# Pseudomonas aeruginosa pys2, Pyocin-S2

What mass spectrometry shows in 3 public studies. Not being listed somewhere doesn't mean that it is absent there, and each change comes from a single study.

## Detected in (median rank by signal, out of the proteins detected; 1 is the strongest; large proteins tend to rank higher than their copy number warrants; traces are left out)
cultured cells — rank 1900 of 3900 (1 study)

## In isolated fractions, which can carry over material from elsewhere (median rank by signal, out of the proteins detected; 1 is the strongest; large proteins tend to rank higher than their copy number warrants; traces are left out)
cultured cells, membranes — rank 120 of 430 (1 study)
cultured cells, extracellular vesicles — rank 260 of 1500 (2 studies, 150 to 370)